Staphylococcus aureus splF Serine protease SplF

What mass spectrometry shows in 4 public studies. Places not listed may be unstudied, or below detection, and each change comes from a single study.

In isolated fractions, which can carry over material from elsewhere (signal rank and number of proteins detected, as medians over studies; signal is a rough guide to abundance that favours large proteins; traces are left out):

• cultured cells, culture medium [#68 of 560 (4 studies, 15 to 400)]

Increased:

• 6 h vs 3 h of growth [secreted proteins from Staphylococcus aureus USA300 LAC cultures grown in TSB]: 12-fold (n=4)
• 16 h vs 3 h of growth [secreted proteins from Staphylococcus aureus USA300 LAC cultures grown in TSB]: 6.9-fold (n=4)

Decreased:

• xdrA mutant vs wild type, mid-exponential phase (5 h) [secreted proteins (TCA-precipitated culture supernatant) of Staphylococcus aureus USA300 LAC grown in TSB for 5 h]: 3.6-fold (n=3)
• SS1045B (0.5 uM, 18 h) vs DMSO vehicle [culture supernatant (secretome) of methicillin-resistant Staphylococcus aureus MRSA-1369 grown in chemically defined medium]: 2.4-fold (n=3)